Chlorocebus sabaeus ECHS1 (Enoyl-CoA hydratase, short chain 1)

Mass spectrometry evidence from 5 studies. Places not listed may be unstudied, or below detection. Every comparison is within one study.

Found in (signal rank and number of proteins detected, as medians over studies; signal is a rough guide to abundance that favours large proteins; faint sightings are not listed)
  COS-7 cells | rank 910 of 7900 (1 study)
  Vero E6 cells (Chlorocebus sabaeus with Severe acute respiratory syndrome coronavirus 2) | rank 830 of 4300 (4 studies, 660 to 2100)
  Vero E6 cells | rank 1500 of 5100 (2 studies, 1100 to 2000)